Title: Rpl8 – Large ribosomal subunit protein uL2, Cricetulus griseus

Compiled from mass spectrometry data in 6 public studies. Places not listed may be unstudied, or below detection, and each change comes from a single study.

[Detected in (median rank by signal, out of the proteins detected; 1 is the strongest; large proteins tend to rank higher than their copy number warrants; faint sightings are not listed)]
CHO cells; no. 66 of 1100 (1 study)
CHO-K1 cells; no. 120 of 3000 (5 studies, 12 to 360)
CHO-K1GS cells; no. 330 of 4700 (1 study)

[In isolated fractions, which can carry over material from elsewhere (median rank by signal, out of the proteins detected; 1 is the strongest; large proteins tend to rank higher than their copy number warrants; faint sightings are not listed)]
CHO-K1 cells, microvesicles; no. 83 of 300 (1 study)

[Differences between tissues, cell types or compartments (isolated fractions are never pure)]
small extracellular vesicles vs microvesicles, logarithmic phase, in Cricetulus griseus CHO-K1 cells: quantified only in MV log phase (n=2)
small extracellular vesicles vs microvesicles, late death phase, in Cricetulus griseus CHO-K1 cells: 6.3× lower (n=2)
small extracellular vesicles vs soluble host cell protein, late death phase, in Cricetulus griseus CHO-K1 cells: quantified only in EV late death (n=2)